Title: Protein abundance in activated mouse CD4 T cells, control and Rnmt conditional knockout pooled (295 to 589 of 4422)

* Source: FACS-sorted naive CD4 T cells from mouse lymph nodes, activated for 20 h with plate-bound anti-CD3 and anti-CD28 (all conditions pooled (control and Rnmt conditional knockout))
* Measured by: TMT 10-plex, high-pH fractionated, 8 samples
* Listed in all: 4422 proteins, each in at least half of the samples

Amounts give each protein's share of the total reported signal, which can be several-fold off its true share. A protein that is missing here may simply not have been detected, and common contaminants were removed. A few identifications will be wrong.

Ass1 (Argininosuccinate synthase): 0.063%; Ranbp2 (E3 SUMO-protein ligase RanBP2): 0.063%; Phgdh (D-3-phosphoglycerate dehydrogenase): 0.063%; Khsrp (Far upstream element-binding protein 2): 0.063%; Irf4 (Interferon regulatory factor 4): 0.063%; Sart3 (Spliceosome associated factor 3, U4/U6 recycling protein): 0.062%; Psmc6 (26S proteasome regulatory subunit 10B): 0.062%; Wdr1 (WD repeat-containing protein 1): 0.062%; Bax (Apoptosis regulator BAX): 0.062%; Atad3a (ATPase family AAA domain-containing protein 3A): 0.062%.
Nars1 (Asparagine--tRNA ligase, cytoplasmic): 0.062%; Cd5 (T-cell surface glycoprotein CD5): 0.062%; Eif3d (Eukaryotic translation initiation factor 3 subunit D): 0.062%; Nup210 (Nuclear pore membrane glycoprotein 210): 0.062%; Eif4a3 (Eukaryotic initiation factor 4A-III): 0.061%; Tufm (Elongation factor Tu, mitochondrial): 0.061%; Lbr (Delta(14)-sterol reductase LBR): 0.061%; Gart (Trifunctional purine biosynthetic protein adenosine-3): 0.061%; Cap1 (Adenylyl cyclase-associated protein 1): 0.061%; Mrto4 (mRNA turnover protein 4 homolog): 0.061%.
Cct5 (T-complex protein 1 subunit epsilon): 0.061%; Rap1a (Ras-related protein Rap-1A): 0.061%; Lars1 (Leucine--tRNA ligase, cytoplasmic): 0.06%; Nup155 (Nuclear pore complex protein Nup155): 0.06%; Eif3l (Eukaryotic translation initiation factor 3 subunit L): 0.06%; Naa15 (N-alpha-acetyltransferase 15, NatA auxiliary subunit): 0.06%; Csde1 (Cold shock domain-containing protein E1): 0.06%; Aars1 (Alanine--tRNA ligase, cytoplasmic): 0.06%; Copb1 (Coatomer subunit beta): 0.06%; Ube3a (Ubiquitin-protein ligase E3A): 0.06%.
Rpl7 (Large ribosomal subunit protein uL30): 0.06%; Aqr (RNA helicase aquarius): 0.06%; Smarcc2 (SWI/SNF complex subunit SMARCC2): 0.06%; Psmd12 (26S proteasome non-ATPase regulatory subunit 12): 0.06%; Pdcd11 (Protein RRP5 homolog): 0.06%; Polr2a (DNA-directed RNA polymerase II subunit RPB1): 0.06%; Bub3 (Mitotic checkpoint protein BUB3): 0.059%; Rps11 (Small ribosomal subunit protein uS17): 0.059%; Ddx42 (ATP-dependent RNA helicase DDX42): 0.059%; Nup98 (Nuclear pore complex protein Nup98-Nup96): 0.059%.
Inpp5d (Phosphatidylinositol 3,4,5-trisphosphate 5-phosphatase 1): 0.059%; Sart1 (U4/U6.U5 tri-snRNP-associated protein 1): 0.059%; Srsf7 (Serine/arginine-rich splicing factor 7): 0.059%; Elmo1 (Engulfment and cell motility protein 1): 0.058%; Arhgdia (Rho GDP-dissociation inhibitor 1): 0.058%; Ddx27 (Probable ATP-dependent RNA helicase DDX27): 0.058%; Rbbp7 (Histone-binding protein RBBP7): 0.058%; Prkcsh (Glucosidase 2 subunit beta): 0.058%; Ddx17 (Probable ATP-dependent RNA helicase DDX17): 0.058%; Rpl12 (Large ribosomal subunit protein uL11): 0.058%.
Hdlbp (Vigilin): 0.058%; Itgb2 (Integrin beta-2): 0.058%; Rpl13a (Large ribosomal subunit protein uL13): 0.058%; Macroh2a1 (Core histone macro-H2A.1): 0.057%; Dock10 (Dedicator of cytokinesis protein 10): 0.057%; Copg1 (Coatomer subunit gamma-1): 0.057%; Hp1bp3 (Heterochromatin protein 1-binding protein 3): 0.057%; Lrrc47 (Leucine-rich repeat-containing protein 47): 0.057%; Arf2/Arf1/Arf3 (ADP-ribosylation factor 2): 0.057%; Dock11 (Dedicator of cytokinesis protein 11): 0.057%.
Rpn1 (Dolichyl-diphosphooligosaccharide--protein glycosyltransferase subunit 1): 0.057%; Gigyf2 (GRB10-interacting GYF protein 2): 0.057%; Rrp9 (U3 small nucleolar RNA-interacting protein 2): 0.057%; Safb (Scaffold attachment factor B1): 0.057%; Tsr1 (Pre-rRNA-processing protein TSR1 homolog): 0.057%; Rnf40 (E3 ubiquitin-protein ligase BRE1B): 0.056%; Cd6 (T-cell differentiation antigen CD6): 0.056%; Cyfip2 (Cytoplasmic FMR1-interacting protein 2): 0.056%; Rel (Proto-oncogene c-Rel): 0.056%; Rrbp1 (Ribosome-binding protein 1): 0.056%.
Ahcy (Adenosylhomocysteinase): 0.056%; Pfkl (ATP-dependent 6-phosphofructokinase, liver type): 0.056%; Tfrc (Transferrin receptor protein 1): 0.056%; Hspbp1 (Hsp70-binding protein 1): 0.056%; Srp68 (Signal recognition particle subunit SRP68): 0.056%; G3bp1 (Ras GTPase-activating protein-binding protein 1): 0.056%; Ogt (UDP-N-acetylglucosamine--peptide N-acetylglucosaminyltransferase 110 kDa subunit): 0.055%; Pdha1 (Pyruvate dehydrogenase E1 component subunit alpha, somatic form, mitochondrial): 0.055%; Arcn1 (Coatomer subunit delta): 0.055%; Trip12 (E3 ubiquitin-protein ligase TRIP12): 0.055%.
Hnrnpc (Heterogeneous nuclear ribonucleoproteins C1/C2): 0.055%; Napa (Alpha-soluble NSF attachment protein): 0.054%; Smu1 (WD40 repeat-containing protein SMU1): 0.054%; Rrp12 (RRP12-like protein): 0.054%; H2-D1/H2-L (H-2 class I histocompatibility antigen, D-B alpha chain): 0.054%; Got2 (Aspartate aminotransferase, mitochondrial): 0.054%; Iap (IgE-binding protein): 0.054%; Ndufs1 (NADH-ubiquinone oxidoreductase 75 kDa subunit, mitochondrial): 0.054%; Mthfd1l (Monofunctional C1-tetrahydrofolate synthase, mitochondrial): 0.054%; Hat1 (Histone acetyltransferase type B catalytic subunit): 0.054%.
Anxa5 (Annexin A5): 0.054%; Add1 (Alpha-adducin): 0.054%; Cpsf6 (Cleavage and polyadenylation specificity factor subunit 6): 0.054%; Top1 (DNA topoisomerase 1): 0.054%; Atp2a2 (Sarcoplasmic/endoplasmic reticulum calcium ATPase 2): 0.054%; Eif2s3x (Eukaryotic translation initiation factor 2 subunit 3, X-linked): 0.053%; Pcbp2 (Poly(rC)-binding protein 2): 0.053%; Baz1a (Bromodomain adjacent to zinc finger domain protein 1A): 0.053%; Def6 (Differentially expressed in FDCP 6): 0.053%; Alyref (THO complex subunit 4): 0.053%.
Sdha (Succinate dehydrogenase [ubiquinone] flavoprotein subunit, mitochondrial): 0.053%; Snrpd3 (Small nuclear ribonucleoprotein Sm D3): 0.053%; Rab7a (Ras-related protein Rab-7a): 0.053%; Sp100 (Nuclear autoantigen Sp-100): 0.053%; Rpl5 (Large ribosomal subunit protein uL18): 0.053%; Xrn2 (5'-3' exoribonuclease 2): 0.053%; Ephx1 (Epoxide hydrolase 1): 0.052%; Stat5a (Signal transducer and activator of transcription 5A): 0.052%; Ahsa1 (Activator of 90 kDa heat shock protein ATPase homolog 1): 0.052%; Psmc4 (26S proteasome regulatory subunit 6B): 0.052%.
Ndufs2 (NADH dehydrogenase [ubiquinone] iron-sulfur protein 2, mitochondrial): 0.052%; Txlna (Alpha-taxilin): 0.052%; Pds5a (Sister chromatid cohesion protein PDS5 homolog A): 0.052%; Psmd5 (26S proteasome non-ATPase regulatory subunit 5): 0.052%; Psme2 (Proteasome activator complex subunit 2): 0.052%; Sbf1 (Myotubularin-related protein 5): 0.052%; Dnajc11 (DnaJ homolog subfamily C member 11): 0.052%; Ssrp1 (FACT complex subunit SSRP1): 0.052%; Rps5 (Small ribosomal subunit protein uS7): 0.052%; Kars1 (Lysine--tRNA ligase): 0.051%.
Dbnl (Drebrin-like protein): 0.051%; B4galnt1 (Beta-1,4 N-acetylgalactosaminyltransferase 1): 0.051%; Vps35 (Vacuolar protein sorting-associated protein 35): 0.051%; Tap1 (Antigen peptide transporter 1): 0.051%; Cpsf1 (Cleavage and polyadenylation specificity factor subunit 1): 0.051%; Ipo7 (Importin-7): 0.051%; Npepps (Puromycin-sensitive aminopeptidase): 0.051%; Ilf3 (Interleukin enhancer-binding factor 3): 0.051%; Ago2 (Protein argonaute-2): 0.051%; Prrc2c (Protein PRRC2C): 0.051%.
Acot7 (Cytosolic acyl coenzyme A thioester hydrolase): 0.051%; Arhgef6 (Rho guanine nucleotide exchange factor 6): 0.051%; Lta4h (Leukotriene A-4 hydrolase): 0.05%; Cast (Calpastatin): 0.05%; Pnn (Pinin): 0.05%; Nvl (Nuclear valosin-containing protein-like): 0.05%; Eef1d (Elongation factor 1-delta): 0.05%; Ddx54 (ATP-dependent RNA helicase DDX54): 0.05%; Rps25 (Small ribosomal subunit protein eS25): 0.05%; Rps28 (Small ribosomal subunit protein eS28): 0.05%.
Hyou1 (Hypoxia up-regulated protein 1): 0.05%; Chd8 (Chromodomain-helicase-DNA-binding protein 8): 0.05%; Fubp1 (Far upstream element-binding protein 1): 0.05%; Chd1 (Chromodomain-helicase-DNA-binding protein 1): 0.05%; Pcna (Proliferating cell nuclear antigen): 0.05%; Larp1 (La-related protein 1): 0.05%; Zc3hav1 (Zinc finger CCCH-type antiviral protein 1): 0.05%; Cs (Citrate synthase, mitochondrial): 0.05%; Rps15a (Small ribosomal subunit protein uS8): 0.05%; Rbm3 (RNA-binding protein 3): 0.05%.
Msh6 (DNA mismatch repair protein Msh6): 0.05%; Spcs2 (Signal peptidase complex subunit 2): 0.05%; Itpr3 (Inositol 1,4,5-trisphosphate-gated calcium channel ITPR3): 0.05%; Dnaja1 (DnaJ homolog subfamily A member 1): 0.05%; Coro7 (Coronin-7): 0.05%; Ints1 (Integrator complex subunit 1): 0.05%; Rnf20 (E3 ubiquitin-protein ligase BRE1A): 0.049%; Psmb8 (Proteasome subunit beta type-8): 0.049%; Mars1 (Methionine--tRNA ligase, cytoplasmic): 0.049%; Wipf1 (WAS/WASL-interacting protein family member 1): 0.049%.
Birc6 (Dual E2 ubiquitin-conjugating enzyme/E3 ubiquitin-protein ligase BIRC6): 0.049%; Rpl3 (Large ribosomal subunit protein uL3): 0.049%; Pus1 (Pseudouridylate synthase 1 homolog): 0.049%; Satb1 (DNA-binding protein SATB1): 0.049%; Nat10 (RNA cytidine acetyltransferase): 0.049%; Ankrd17 (Ankyrin repeat domain-containing protein 17): 0.049%; Pgd (6-phosphogluconate dehydrogenase, decarboxylating): 0.049%; Kif2a (Kinesin-like protein KIF2A): 0.049%; Galk1 (Galactokinase): 0.049%; Hdgfl2 (Hepatoma-derived growth factor-related protein 2): 0.049%.
Rpl15 (Large ribosomal subunit protein eL15): 0.048%; Afg2a (ATPase family gene 2 protein homolog A): 0.048%; Pygb (Glycogen phosphorylase, brain form): 0.048%; Ybx1 (Y-box-binding protein 1): 0.048%; Tbl3 (Transducin beta-like protein 3): 0.048%; Exosc10 (Exosome complex component 10): 0.048%; Xpo1 (Exportin-1): 0.048%; Nfkb2 (Nuclear factor NF-kappa-B p100 subunit): 0.048%; Eif5b (Eukaryotic translation initiation factor 5B): 0.048%; Svil (Supervillin): 0.048%.
Tpp2 (Tripeptidyl-peptidase 2): 0.048%; Adsl (Adenylosuccinate lyase): 0.048%; Polr1b (DNA-directed RNA polymerase I subunit RPA2): 0.048%; Tnpo1 (Transportin-1): 0.048%; Sting1 (Stimulator of interferon genes protein): 0.048%; Sin3a (Paired amphipathic helix protein Sin3a): 0.048%; Etfb (Electron transfer flavoprotein subunit beta): 0.048%; Ide (Insulin-degrading enzyme): 0.048%; Lsp1 (Lymphocyte-specific protein 1): 0.048%; Cul3 (Cullin-3): 0.048%.
Efl1 (Elongation factor-like GTPase 1): 0.048%; Sh3kbp1 (SH3 domain-containing kinase-binding protein 1): 0.047%; Cc2d1b (Coiled-coil and C2 domain-containing protein 1B): 0.047%; Usp5 (Ubiquitin carboxyl-terminal hydrolase 5): 0.047%; Eif2s2 (Eukaryotic translation initiation factor 2 subunit 2): 0.047%; Dctn1 (Dynactin subunit 1): 0.047%; Glg1 (Golgi apparatus protein 1): 0.047%; Nudc (Nuclear migration protein nudC): 0.047%; Pml (Protein PML): 0.047%; Erap1 (Endoplasmic reticulum aminopeptidase 1): 0.047%.
Il16 (Pro-interleukin-16): 0.047%; Cdc37 (Hsp90 co-chaperone Cdc37): 0.047%; Ncoa5 (Nuclear receptor coactivator 5): 0.047%; Hsd17b4 (Peroxisomal multifunctional enzyme type 2): 0.047%; Xrcc5 (X-ray repair cross-complementing protein 5): 0.047%; Rhoa/Rhoc/Rhob (Transforming protein RhoA): 0.046%; Ddx24 (ATP-dependent RNA helicase DDX24): 0.046%; G6pdx (Glucose-6-phosphate 1-dehydrogenase X): 0.046%; Gnl2 (Nucleolar GTP-binding protein 2): 0.046%; Rab11b/Rab11a (Ras-related protein Rab-11B): 0.046%.
Dpysl2 (Dihydropyrimidinase-related protein 2): 0.046%; Canx (Calnexin): 0.046%; Atxn2l (Ataxin-2-like protein): 0.046%; Casp8 (Caspase-8): 0.046%; Rbm10 (RNA-binding protein 10): 0.046%; Rad21 (Double-strand-break repair protein rad21 homolog): 0.046%; Snrpa1 (U2 small nuclear ribonucleoprotein A'): 0.046%; Sars1 (Serine--tRNA ligase, cytoplasmic): 0.046%; Plaa (Phospholipase A-2-activating protein): 0.046%; Park7 (Parkinson disease protein 7 homolog): 0.046%.
Rps6 (Small ribosomal subunit protein eS6): 0.046%; Fn1 (Fibronectin): 0.046%; Hk2 (Hexokinase-2): 0.046%; Msh2 (DNA mismatch repair protein Msh2): 0.046%; Mtrex (Exosome RNA helicase MTR4): 0.046%; Tcof1 (Treacle protein): 0.045%; Ap2a1 (AP-2 complex subunit alpha-1): 0.045%; Gtf2f1 (General transcription factor IIF subunit 1): 0.045%; Srm (Spermidine synthase): 0.045%; Rock2 (Rho-associated protein kinase 2): 0.045%.
Son (Protein SON): 0.045%; Add3 (Gamma-adducin): 0.045%; Samm50 (Sorting and assembly machinery component 50 homolog): 0.045%; Zpr1 (Zinc finger protein ZPR1): 0.045%; Dcaf1 (DDB1- and CUL4-associated factor 1): 0.045%; Rbm25 (RNA-binding protein 25): 0.045%; Gtf3c1 (General transcription factor 3C polypeptide 1): 0.045%; Lnpep (Leucyl-cystinyl aminopeptidase): 0.045%; Gdi2 (Rab GDP dissociation inhibitor beta): 0.045%; Htatsf1 (17S U2 SnRNP complex component HTATSF1): 0.044%.
Gtf2i (General transcription factor II-I): 0.044%; Ahctf1 (Protein ELYS): 0.044%; Ap2b1 (AP-2 complex subunit beta): 0.044%; Capza1 (F-actin-capping protein subunit alpha-1): 0.044%; Madd (MAP kinase-activating death domain protein): 0.044%; Atp6v1a (V-type proton ATPase catalytic subunit A): 0.044%; Psma1 (Proteasome subunit alpha type-1): 0.044%; Arhgap30 (Rho GTPase-activating protein 30): 0.044%; Usp19 (Ubiquitin carboxyl-terminal hydrolase 19): 0.044%; Mogs (Mannosyl-oligosaccharide glucosidase): 0.044%.
Ywhaq (14-3-3 protein theta): 0.044%; Capza2 (F-actin-capping protein subunit alpha-2): 0.044%; Nfkb1 (Nuclear factor NF-kappa-B p105 subunit): 0.044%; Rbm39 (RNA-binding protein 39): 0.044%; Arpc2 (Actin-related protein 2/3 complex subunit 2): 0.044%; Psmc1 (26S proteasome regulatory subunit 4): 0.044%; Hars1 (Histidine--tRNA ligase, cytoplasmic): 0.044%; Cdc5l (Cell division cycle 5-like protein): 0.044%; Sun2 (SUN domain-containing protein 2): 0.044%; Rpl19 (Large ribosomal subunit protein eL19): 0.044%.
Psme1 (Proteasome activator complex subunit 1): 0.044%; Nup188 (Nucleoporin NUP188): 0.044%; Hadha (Trifunctional enzyme subunit alpha, mitochondrial): 0.043%; Ddx19a (ATP-dependent RNA helicase DDX19A): 0.043%; Isyna1 (Inositol-3-phosphate synthase 1): 0.043%; Rbm19 (Probable RNA-binding protein 19): 0.043%; Pitpna (Phosphatidylinositol transfer protein alpha isoform): 0.043%; Ccar2 (Cell cycle and apoptosis regulator protein 2): 0.043%; Kif5b (Kinesin-1 heavy chain): 0.043%; Luc7l2 (Putative RNA-binding protein Luc7-like 2): 0.043%.
Cdc73 (Parafibromin): 0.043%; Tapbp (Tapasin): 0.043%; Snrnp70 (U1 small nuclear ribonucleoprotein 70 kDa): 0.043%; Dnajc7 (DnaJ homolog subfamily C member 7): 0.043%; Trmt1 (tRNA (guanine(26)-N(2))-dimethyltransferase): 0.043%; Iqgap2 (Ras GTPase-activating-like protein IQGAP2): 0.043%; Ddx39b (Spliceosome RNA helicase Ddx39b): 0.043%; Unc13d (Protein unc-13 homolog D): 0.042%; Wdr3 (WD repeat-containing protein 3): 0.042%; Pnkp (Bifunctional polynucleotide phosphatase/kinase): 0.042%.
Psmb5 (Proteasome subunit beta type-5): 0.042%; St13 (Hsc70-interacting protein): 0.042%; Raver1 (Ribonucleoprotein PTB-binding 1): 0.042%; Raly (RNA-binding protein Raly): 0.042%; Tra2b (Transformer-2 protein homolog beta): 0.042%; Prpf3 (U4/U6 small nuclear ribonucleoprotein Prp3): 0.042%; Ahcyl2 (Putative adenosylhomocysteinase 3): 0.042%; Fyn/Yes1 (Tyrosine-protein kinase Fyn): 0.042%; Eif3k (Eukaryotic translation initiation factor 3 subunit K): 0.042%; Cbfb (Core-binding factor subunit beta): 0.042%.
Ncbp1 (Nuclear cap-binding protein subunit 1): 0.042%; Csnk2a1 (Casein kinase II subunit alpha): 0.042%; Got1 (Aspartate aminotransferase, cytoplasmic): 0.042%; Abce1 (ATP-binding cassette sub-family E member 1): 0.042%; Ttc27 (Tetratricopeptide repeat protein 27): 0.042%.